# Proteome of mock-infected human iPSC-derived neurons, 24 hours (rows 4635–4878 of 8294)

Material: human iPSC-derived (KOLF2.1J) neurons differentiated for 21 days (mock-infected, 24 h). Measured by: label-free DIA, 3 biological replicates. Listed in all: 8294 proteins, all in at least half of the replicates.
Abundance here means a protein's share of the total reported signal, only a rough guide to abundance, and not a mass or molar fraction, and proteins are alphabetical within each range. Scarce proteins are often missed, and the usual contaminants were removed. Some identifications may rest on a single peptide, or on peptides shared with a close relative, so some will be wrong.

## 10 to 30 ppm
Gene name	Name	Organism
AADAT	Kynurenine/alpha-aminoadipate aminotransferase, mitochondrial	Homo sapiens
ABCC1	Multidrug resistance-associated protein 1	Homo sapiens
ABLIM3	Actin-binding LIM protein 3	Homo sapiens
ACADS	Short-chain specific acyl-CoA dehydrogenase, mitochondrial	Homo sapiens
ACOX3	Peroxisomal acyl-coenzyme A oxidase 3	Homo sapiens
ACTR6	Actin-related protein 6	Homo sapiens
AFG2A	ATPase family gene 2 protein homolog A	Homo sapiens
AK5	Adenylate kinase isoenzyme 5	Homo sapiens
AKAP17A	A-kinase anchor protein 17A	Homo sapiens
ANK1	Ankyrin-1	Homo sapiens
ANO10	Anoctamin-10	Homo sapiens
ARFGAP3	ADP-ribosylation factor GTPase-activating protein 3	Homo sapiens
ARHGAP44	Rho GTPase-activating protein 44	Homo sapiens
ARHGEF4	Rho guanine nucleotide exchange factor 4	Homo sapiens
ATAD2B	ATPase family AAA domain-containing protein 2B	Homo sapiens
ATAD3B	ATPase family AAA domain-containing protein 3B	Homo sapiens
AURKAIP1	Small ribosomal subunit protein mS38	Homo sapiens
BCL2L1	Bcl-2-like protein 1	Homo sapiens
BRD1	Bromodomain-containing protein 1	Homo sapiens
BRI3BP	BRI3-binding protein	Homo sapiens
BRK1	Protein BRICK1	Homo sapiens
BTBD8	BTB/POZ domain-containing protein 8	Homo sapiens
BTN2A1	Butyrophilin subfamily 2 member A1	Homo sapiens
C12orf57	Protein C10	Homo sapiens
C17orf75	Protein Njmu-R1	Homo sapiens
C6orf136	Uncharacterized protein C6orf136	Homo sapiens
CACNG4	Voltage-dependent calcium channel gamma-4 subunit	Homo sapiens
CERS2	Ceramide synthase 2	Homo sapiens
CFAP298	Cilia- and flagella-associated protein 298	Homo sapiens
CGGBP1	CGG triplet repeat-binding protein 1	Homo sapiens
CHCHD1	Small ribosomal subunit protein mS37	Homo sapiens
CHL1	Neural cell adhesion molecule L1-like protein	Homo sapiens
CHM	Rab proteins geranylgeranyltransferase component A 1	Homo sapiens
CHMP2B	Charged multivesicular body protein 2b	Homo sapiens
CHUK	Inhibitor of nuclear factor kappa-B kinase subunit alpha	Homo sapiens
CLCC1	Chloride channel CLIC-like protein 1	Homo sapiens
CLN5	Bis(monoacylglycero)phosphate synthase CLN5	Homo sapiens
CNOT6	CCR4-NOT transcription complex subunit 6	Homo sapiens
CNTN4	Contactin-4	Homo sapiens
COQ6	Ubiquinone biosynthesis monooxygenase COQ6, mitochondrial	Homo sapiens
COQ8A	Atypical kinase COQ8A, mitochondrial	Homo sapiens
CREB1/ATF1	Cyclic AMP-responsive element-binding protein 1	Homo sapiens
CRELD1	Protein disulfide isomerase CRELD1	Homo sapiens
CSTF2/CSTF2T	Cleavage stimulation factor subunit 2	Homo sapiens
CTDP1	RNA polymerase II subunit A C-terminal domain phosphatase	Homo sapiens
CTTNBP2	Cortactin-binding protein 2	Homo sapiens
CTU2	Cytoplasmic tRNA 2-thiolation protein 2	Homo sapiens
CWC22	Pre-mRNA-splicing factor CWC22 homolog	Homo sapiens
CWF19L1	CWF19-like protein 1	Homo sapiens
CYP2S1	Cytochrome P450 2S1	Homo sapiens
DCAF13	DDB1- and CUL4-associated factor 13	Homo sapiens
DDX41	Probable ATP-dependent RNA helicase DDX41	Homo sapiens
DES	Desmin	Homo sapiens
DGCR2	Integral membrane protein DGCR2/IDD	Homo sapiens
DHPS	Deoxyhypusine synthase	Homo sapiens
DHX38	Pre-mRNA-splicing factor ATP-dependent RNA helicase PRP16	Homo sapiens
DKK3	Dickkopf-related protein 3	Homo sapiens
DMWD	Dystrophia myotonica WD repeat-containing protein	Homo sapiens
DNAJB12	DnaJ homolog subfamily B member 12	Homo sapiens
DPF1	Zinc finger protein neuro-d4	Homo sapiens
ECI2	Enoyl-CoA delta isomerase 2	Homo sapiens
EDEM3	ER degradation-enhancing alpha-mannosidase-like protein 3	Homo sapiens
ELAPOR1	Endosome/lysosome-associated apoptosis and autophagy regulator 1	Homo sapiens
ENY2	Transcription and mRNA export factor ENY2	Homo sapiens
ESRRB	Steroid hormone receptor ERR2	Homo sapiens
EXOC6	Exocyst complex component 6	Homo sapiens
FAAP100	Fanconi anemia core complex-associated protein 100	Homo sapiens
FAM110B	Protein FAM110B	Homo sapiens
FAR2	Fatty acyl-CoA reductase 2	Homo sapiens
FGD1	FYVE, RhoGEF and PH domain-containing protein 1	Homo sapiens
FKBP1B	Peptidyl-prolyl cis-trans isomerase FKBP1B	Homo sapiens
FUT11	GDP-fucose protein O-fucosyltransferase 4	Homo sapiens
FZD2/FZD7	Frizzled-2	Homo sapiens
GAB2	GRB2-associated-binding protein 2	Homo sapiens
GAREM1	GRB2-associated and regulator of MAPK protein 1	Homo sapiens
GATAD2B	Transcriptional repressor p66-beta	Homo sapiens
GCAT	2-amino-3-ketobutyrate coenzyme A ligase, mitochondrial	Homo sapiens
GCSH	Glycine cleavage system H protein, mitochondrial	Homo sapiens
GPT2	Alanine aminotransferase 2	Homo sapiens
GRIK3	Glutamate receptor ionotropic, kainate 3	Homo sapiens
HAT1	Histone acetyltransferase type B catalytic subunit	Homo sapiens
HEBP1	Heme-binding protein 1	Homo sapiens
HLA-B/HLA-A	HLA class I histocompatibility antigen, B alpha chain	Homo sapiens
ICA1L	Islet cell autoantigen 1-like protein	Homo sapiens
INPP4B	Inositol polyphosphate 4-phosphatase type II	Homo sapiens
INTS1	Integrator complex subunit 1	Homo sapiens
IRF2BP1	Interferon regulatory factor 2-binding protein 1	Homo sapiens
JAKMIP1	Janus kinase and microtubule-interacting protein 1	Homo sapiens
JAM2	Junctional adhesion molecule B	Homo sapiens
KDM1B	Lysine-specific histone demethylase 2	Homo sapiens
KIT	Mast/stem cell growth factor receptor Kit	Homo sapiens
KLHL26	Kelch-like protein 26	Homo sapiens
KTI12	Protein KTI12 homolog	Homo sapiens
LAMB1	Laminin subunit beta-1	Homo sapiens
LCOR	Ligand-dependent corepressor	Homo sapiens
LEMD3	Inner nuclear membrane protein Man1	Homo sapiens
LIMD2	LIM domain-containing protein 2	Homo sapiens
LMBRD2	G-protein coupled receptor-associated protein LMBRD2	Homo sapiens
LONP2	Lon protease homolog 2, peroxisomal	Homo sapiens
MAD1L1	Mitotic spindle assembly checkpoint protein MAD1	Homo sapiens
MAN1B1	Endoplasmic reticulum mannosyl-oligosaccharide 1,2-alpha-mannosidase	Homo sapiens
MAN2B1	Lysosomal alpha-mannosidase	Homo sapiens
MAN2B2	Epididymis-specific alpha-mannosidase	Homo sapiens
MANEAL	Glycoprotein endo-alpha-1,2-mannosidase-like protein	Homo sapiens
MAPDA	N6-Methyl-AMP deaminase	Homo sapiens
MDP1	Magnesium-dependent phosphatase 1	Homo sapiens
MED1	Mediator of RNA polymerase II transcription subunit 1	Homo sapiens
MEN1	Menin	Homo sapiens
MGST2	Microsomal glutathione S-transferase 2	Homo sapiens
MIA3	Transport and Golgi organization protein 1 homolog	Homo sapiens
MMAA	Methylmalonic aciduria type A protein, mitochondrial	Homo sapiens
MON1A	Vacuolar fusion protein MON1 homolog A	Homo sapiens
MORC3	MORC family CW-type zinc finger protein 3	Homo sapiens
MORF4L2	Mortality factor 4-like protein 2	Homo sapiens
MRM3	rRNA methyltransferase 3, mitochondrial	Homo sapiens
MRPL12	Large ribosomal subunit protein bL12m	Homo sapiens
MRPL33	Large ribosomal subunit protein bL33m	Homo sapiens
MRPL49	Large ribosomal subunit protein mL49	Homo sapiens
MTARC1	Mitochondrial amidoxime-reducing component 1	Homo sapiens
MTX3	Metaxin-3	Homo sapiens
MYO9A	Unconventional myosin-IXa	Homo sapiens
NCAPD2	Condensin complex subunit 1	Homo sapiens
NCEH1	Neutral cholesterol ester hydrolase 1	Homo sapiens
NDUFAF1	Complex I intermediate-associated protein 30, mitochondrial	Homo sapiens
NDUFAF5	Arginine-hydroxylase NDUFAF5, mitochondrial	Homo sapiens
NDUFAF7	Protein arginine methyltransferase NDUFAF7, mitochondrial	Homo sapiens
NEC1	Nuclear egress protein 1	Varicella-zoster virus
NIP7	60S ribosome subunit biogenesis protein NIP7 homolog	Homo sapiens
NLE1	Notchless protein homolog 1	Homo sapiens
NME4	Nucleoside diphosphate kinase, mitochondrial	Homo sapiens
NOC4L	Nucleolar complex protein 4 homolog	Homo sapiens
NOL11	Nucleolar protein 11	Homo sapiens
NRF1	Nuclear respiratory factor 1	Homo sapiens
NRXN3	Neurexin-3-beta	Homo sapiens
NSD3	Histone-lysine N-methyltransferase NSD3	Homo sapiens
NUCB1	Nucleobindin-1	Homo sapiens
NUP35	Nucleoporin NUP35	Homo sapiens
NYAP1	Neuronal tyrosine-phosphorylated phosphoinositide-3-kinase adapter 1	Homo sapiens
OPHN1	Oligophrenin-1	Homo sapiens
ORC3	Origin recognition complex subunit 3	Homo sapiens
ORC5	Origin recognition complex subunit 5	Homo sapiens
ORMDL3	ORM1-like protein 3	Homo sapiens
OSBPL10	Oxysterol-binding protein-related protein 10	Homo sapiens
OTUD4	OTU domain-containing protein 4	Homo sapiens
PACC1	Proton-activated chloride channel	Homo sapiens
PARG	Poly(ADP-ribose) glycohydrolase	Homo sapiens
PARL	Presenilin-associated rhomboid-like protein, mitochondrial	Homo sapiens
PAXBP1	PAX3- and PAX7-binding protein 1	Homo sapiens
PDIA5	Protein disulfide-isomerase A5	Homo sapiens
PEX16	Peroxisomal membrane protein PEX16	Homo sapiens
PFDN6	Prefoldin subunit 6	Homo sapiens
PGAP4	GPI-N-acetylgalactosamine transferase PGAP4	Homo sapiens
PHF2	Lysine-specific demethylase PHF2	Homo sapiens
PHF23	PHD finger protein 23	Homo sapiens
POLR1B	DNA-directed RNA polymerase I subunit RPA2	Homo sapiens
POLR1D	DNA-directed RNA polymerases I and III subunit RPAC2	Homo sapiens
POLR1G	DNA-directed RNA polymerase I subunit RPA34	Homo sapiens
PPIE	Peptidyl-prolyl cis-trans isomerase E	Homo sapiens
PPWD1	Peptidylprolyl isomerase domain and WD repeat-containing protein 1	Homo sapiens
PSME1	Proteasome activator complex subunit 1	Homo sapiens
PTP4A3	Protein tyrosine phosphatase type IVA 3	Homo sapiens
PTPRU	Receptor-type tyrosine-protein phosphatase U	Homo sapiens
PURG	Purine-rich element-binding protein gamma	Homo sapiens
PUS7	Pseudouridylate synthase 7 homolog	Homo sapiens
PXK	PX domain-containing protein kinase-like protein	Homo sapiens
QRSL1	Glutamyl-tRNA(Gln) amidotransferase subunit A, mitochondrial	Homo sapiens
QSOX2	Sulfhydryl oxidase 2	Homo sapiens
RAB32	Ras-related protein Rab-32	Homo sapiens
RAPGEF5	Rap guanine nucleotide exchange factor 5	Homo sapiens
RASA2	Ras GTPase-activating protein 2	Homo sapiens
RBM28	RNA-binding protein 28	Homo sapiens
RBM45	RNA-binding protein 45	Homo sapiens
RELA	Transcription factor p65	Homo sapiens
RFC1	Replication factor C subunit 1	Homo sapiens
RFX2/RFX1/RFX3	DNA-binding protein RFX2	Homo sapiens
RNF220	E3 ubiquitin-protein ligase RNF220	Homo sapiens
RNF31	E3 ubiquitin-protein ligase RNF31	Homo sapiens
RPP30	Ribonuclease P protein subunit p30	Homo sapiens
RRM2B	Ribonucleoside-diphosphate reductase subunit M2 B	Homo sapiens
RWDD4	RWD domain-containing protein 4	Homo sapiens
SAXO2	Stabilizer of axonemal microtubules 2	Homo sapiens
SCAF1	Splicing factor, arginine/serine-rich 19	Homo sapiens
SDAD1	Protein SDA1 homolog	Homo sapiens
SDC1	Syndecan-1	Homo sapiens
SERAC1	Protein SERAC1	Homo sapiens
SETDB1	Histone-lysine N-methyltransferase SETDB1	Homo sapiens
SFXN4	Sideroflexin-4	Homo sapiens
SGTB	Small glutamine-rich tetratricopeptide repeat-containing protein beta	Homo sapiens
SHANK1	SH3 and multiple ankyrin repeat domains protein 1	Homo sapiens
SLC25A51	Mitochondrial nicotinamide adenine dinucleotide transporter SLC25A51	Homo sapiens
SLC35B2	Adenosine 3'-phospho 5'-phosphosulfate transporter 1	Homo sapiens
SLC35E1	Solute carrier family 35 member E1	Homo sapiens
SLC36A1	Proton-coupled amino acid transporter 1	Homo sapiens
SLC6A8	Sodium- and chloride-dependent creatine transporter 1	Homo sapiens
SLC7A3	Cationic amino acid transporter 3	Homo sapiens
SMCR8	Guanine nucleotide exchange protein SMCR8	Homo sapiens
SMPD1	Sphingomyelin phosphodiesterase	Homo sapiens
SMUG1	Single-strand selective monofunctional uracil DNA glycosylase	Homo sapiens
SPTBN4	Spectrin beta chain, non-erythrocytic 4	Homo sapiens
ST8SIA1	Alpha-N-acetylneuraminide alpha-2,8-sialyltransferase	Homo sapiens
STK38L	Serine/threonine-protein kinase 38-like	Homo sapiens
STX16	Syntaxin-16	Homo sapiens
STXBP6	Syntaxin-binding protein 6	Homo sapiens
SUGP1	SURP and G-patch domain-containing protein 1	Homo sapiens
TBC1D23	TBC1 domain family member 23	Homo sapiens
TBC1D5	TBC1 domain family member 5	Homo sapiens
TBL1X/TBL1Y/TBL1XR1	F-box-like/WD repeat-containing protein TBL1X	Homo sapiens
TCEAL5/TCEAL3	Transcription elongation factor A protein-like 5	Homo sapiens
TCF20	Transcription factor 20	Homo sapiens
TDP1	Tyrosyl-DNA phosphodiesterase 1	Homo sapiens
TDP2	Tyrosyl-DNA phosphodiesterase 2	Homo sapiens
TECTA	Alpha-tectorin	Homo sapiens
TEX2	Testis-expressed protein 2	Homo sapiens
TFIP11	Tuftelin-interacting protein 11	Homo sapiens
THOC5	THO complex subunit 5	Homo sapiens
TIMM29	Mitochondrial import inner membrane translocase subunit Tim29	Homo sapiens
TMEM121B	Transmembrane protein 121B	Homo sapiens
TMEM177	Transmembrane protein 177	Homo sapiens
TMEM200A	Transmembrane protein 200A	Homo sapiens
TMEM263	Transmembrane protein 263	Homo sapiens
TMEM68	DGAT1/2-independent enzyme synthesizing storage lipids	Homo sapiens
TMPPE	Transmembrane protein with metallophosphoesterase domain	Homo sapiens
TRAPPC13	Trafficking protein particle complex subunit 13	Homo sapiens
TRIOBP	TRIO and F-actin-binding protein	Homo sapiens
TRMT6	tRNA (adenine(58)-N(1))-methyltransferase non-catalytic subunit TRM6	Homo sapiens
TRPT1	tRNA 2'-phosphotransferase 1	Homo sapiens
TSEN15	tRNA-splicing endonuclease subunit Sen15	Homo sapiens
UBAC1	Ubiquitin-associated domain-containing protein 1	Homo sapiens
UBE2J1	Ubiquitin-conjugating enzyme E2 J1	Homo sapiens
UBE3C	Ubiquitin-protein ligase E3C	Homo sapiens
UBL3	Ubiquitin-like protein 3	Homo sapiens
UBR2	E3 ubiquitin-protein ligase UBR2	Homo sapiens
UQCRB	Cytochrome b-c1 complex subunit 7	Homo sapiens
USE1	Vesicle transport protein USE1	Homo sapiens
USP34	Ubiquitin carboxyl-terminal hydrolase 34	Homo sapiens
UTP18	U3 small nucleolar RNA-associated protein 18 homolog	Homo sapiens
WDR12	Ribosome biogenesis protein WDR12	Homo sapiens
WDR70	WD repeat-containing protein 70	Homo sapiens
YJU2	Splicing factor YJU2	Homo sapiens
YRDC	Threonylcarbamoyl-AMP synthase	Homo sapiens
ZC3H14	Zinc finger CCCH domain-containing protein 14	Homo sapiens
ZDHHC4	Palmitoyltransferase ZDHHC4	Homo sapiens
ZER1	Protein zer-1 homolog	Homo sapiens
ZMYM4	Zinc finger MYM-type protein 4	Homo sapiens